MMP3 – Stromelysin-1 in Homo sapiens

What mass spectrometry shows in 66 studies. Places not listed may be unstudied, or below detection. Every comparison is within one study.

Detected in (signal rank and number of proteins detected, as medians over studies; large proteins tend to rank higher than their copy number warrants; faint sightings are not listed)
cartilage chondrocytes: no. 54 of 3100 (1 study)
CaOV3 cells: no. 150 of 5000 (1 study)
IGROV1 cells: no. 240 of 5200 (1 study)
KURAMOCHI cells: no. 240 of 5100 (1 study)
articular cartilage superficial zone: no. 38 of 120 (1 study)
NIH:OVCAR-3 cells: no. 240 of 4900 (1 study)
synovial fluid: no. 66 of 330 (2 studies, 44 to 89)
JHOC-5 cells: no. 270 of 5100 (1 study)
outer annulus fibrosus: no. 180 of 1500 (1 study)
OVSAHO cells: no. 360 of 5000 (1 study)
palmar fascia: no. 65 of 160 (1 study)
articular cartilage middle zone: no. 54 of 110 (1 study)
ES-2 cells: no. 380 of 4800 (1 study)
inner annulus fibrosus: no. 200 of 970 (1 study)
NP/inner annulus fibrosus: no. 250 of 990 (1 study)
articular cartilage: no. 210 of 630 (3 studies, 76 to 300)
cartilage: no. 220 of 620 (1 study)
synovial membrane: no. 800 of 7000 (1 study)
nucleus pulposus: no. 290 of 830 (1 study)
articular chondrocytes: no. 1100 of 7200 (1 study)
gingival fibroblasts (Homo sapiens with Human alphaherpesvirus 1): no. 1300 of 5200 (1 study)
muscle-tendon tissue: no. 1000 of 3000 (1 study)
vertebra: no. 1500 of 5700 (1 study)
intervertebral disc (Homo sapiens with Mycobacterium tuberculosis): no. 920 of 1400 (1 study)
blood serum: no. 900 of 1300 (1 study)
foreskin fibroblasts: no. 1900 of 4800 (1 study)
monocytes: no. 1500 of 3000 (1 study)
skin fibroblasts: no. 1900 of 4300 (2 studies, 1700 to 2100)
pelvis: no. 2300 of 5400 (1 study)
mesenchymal stem cells: no. 2600 of 6800 (1 study)
head and neck squamous cell carcinoma tumor: no. 3100 of 9200 (1 study)
dermal fibroblasts: no. 2300 of 5000 (3 studies, 1500 to 3600)
HFF cells infected with parasites (Toxoplasma gondii with Homo sapiens): no. 2100 of 4000 (1 study)
colon: no. 2700 of 4800 (1 study)
melanoma cells: no. 3500 of 7400 (1 study)
DKFZ-BT66 cells: no. 3100 of 5700 (1 study)
DKFZ-BT40 cells: no. 3500 of 5600 (1 study)
HFF-1 cells (Homo sapiens with Human betaherpesvirus 5): no. 3400 of 5100 (1 study)
pancreas: no. 3800 of 6200 (1 study)
embryonic stem cells: no. 5400 of 9000 (1 study)
embryoid bodies: no. 5400 of 9000 (1 study)
hippocampal graft (Homo sapiens with Mus musculus): no. 5100 of 7600 (1 study)
colorectal tumor: no. 6600 of 10000 (1 study)

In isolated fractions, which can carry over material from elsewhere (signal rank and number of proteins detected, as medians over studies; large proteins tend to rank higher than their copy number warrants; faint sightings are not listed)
HS-5 cells, culture medium: no. 3 of 1900 (1 study)
osteochondral explant culture medium, culture medium: no. 7 of 450 (1 study)
articular cartilage explants, culture medium: no. 9 of 460 (1 study)
cancer-associated myofibroblasts, culture medium: no. 29 of 1000 (1 study)
cancer-associated fibroblasts, culture medium: no. 110 of 4100 (1 study)
adipose-derived mesenchymal stromal cells, culture medium: no. 61 of 880 (3 studies, 13 to 210)
Achilles tendon, fascicles: no. 17 of 59 (1 study)
ASC52telo cells, extracellular vesicles: no. 140 of 3700 (1 study)
endometrial stromal cells, culture medium: no. 61 of 620 (1 study)
adipose-derived stem cells, culture medium: no. 72 of 700 (1 study)
bone marrow mesenchymal stromal cells, culture medium: no. 120 of 1900 (1 study)
stem cells from human exfoliated deciduous teeth, culture medium: no. 160 of 2100 (1 study)
bone marrow mesenchymal stem cells, culture medium: no. 140 of 870 (1 study)
LN-18 cells, culture medium: no. 110 of 510 (1 study)
dental pulp stem cells, culture medium: no. 270 of 2300 (1 study)
vascular smooth muscle cells, extracellular vesicles: no. 200 of 740 (1 study)
mesenchymal stem cells, culture medium: no. 230 of 950 (1 study)
3D bone model, culture medium: no. 350 of 2300 (1 study)
H1650 cells, culture medium: no. 210 of 730 (1 study)
U2OS cells, nucleus: no. 480 of 3100 (1 study)
fibroblasts, culture medium: no. 500 of 1700 (1 study)
blood plasma, depleted of abundant proteins: no. 650 of 2600 (2 studies, 440 to 860)
lung cancer cell lines, culture medium: no. 1200 of 4100 (1 study)

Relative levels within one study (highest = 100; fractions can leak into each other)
foreskin fibroblasts 100, embryoid bodies 21, embryonic stem cells 20
foreskin fibroblasts 100, embryoid bodies 20, embryonic stem cells 19
cancer-associated fibroblasts culture medium 100, lung cancer cell lines culture medium 17, colorectal cancer cell lines culture medium 17, pancreatic cancer cell lines culture medium 15
CaOV3 cells 100, SK-OV-3 cells 94, KURAMOCHI cells 74, IGROV1 cells 67, down to ES-2 cells 48

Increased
culture medium of human articular cartilage explants; inflammatory cytokines (TNF-alpha, IL-6, sIL-6R) vs untreated: 17x (n=3, technical repeats)
culture medium of human articular cartilage explants; cytokines plus injury vs untreated: 7.3x (n=3, technical repeats)
cerebrospinal fluid from human patients; subarachnoid hemorrhage vs control: 2.3x (n=4)
conditioned basal media from primary human coronary artery smooth muscle cells; wild-type anastellin (30 µM, 24 h) vs untreated: 1.6x (n=3)
conditioned basal media from primary human coronary artery smooth muscle cells; L37AY40A mutant anastellin (30 µM, 24 h) vs untreated: 1.8x (n=3)
cultured human cells; STM METTL3 inhibitor vs DMSO: 1.6x (n=4)
human gingival fibroblasts cultured in vitro; HSV-1 infection 48 h vs 0 h: 1.8x (n=3)
human gingival fibroblasts cultured in vitro; HSV-1 infection 72 h vs 0 h: 2.8x (n=3)
early-stage non-small cell lung cancer tumours; squamous cell carcinoma vs adenocarcinoma: 2.4x (n=32)
human MDA-MB-435 cells; CPYPP (10 µM, 24 h) vs untreated: 28x (n=2)
urine of people in living kidney transplantation; recipients 4 weeks after transplantation vs donors before transplantation: 2.5x (n=23)
tissue-engineered human veins; reconditioning with whole blood vs decellularized: 4.9x (n=15)

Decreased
human clear cell renal cell carcinoma (ccRCC) cell line cells; STBD1 siRNA knockdown vs control siRNA: 1.7x (n=3)
culture medium of differentiated human HepaRG cells; 10 µM tebufenpyrad (24 h) vs DMSO solvent control: 2x (n=3)
culture medium of differentiated human HepaRG cells; 10 µM tebufenpyrad vs DMSO solvent control, 4 h: 2.6x (n=3)

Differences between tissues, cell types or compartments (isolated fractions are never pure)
Homo sapiens culture medium; CAF secretome vs colorectal cancer cell secretome: 6.1x higher (n=9)
Homo sapiens; foreskin fibroblasts vs H9 embryonic stem cells: 4.8x higher (n=3)
Homo sapiens; foreskin fibroblasts vs HS980 embryonic stem cells: 5.1x higher (n=3)
Homo sapiens; skull vs vertebra: 2.6x lower (n=15)
Homo sapiens; synovial fluid vs blood plasma: 79x higher (n=9)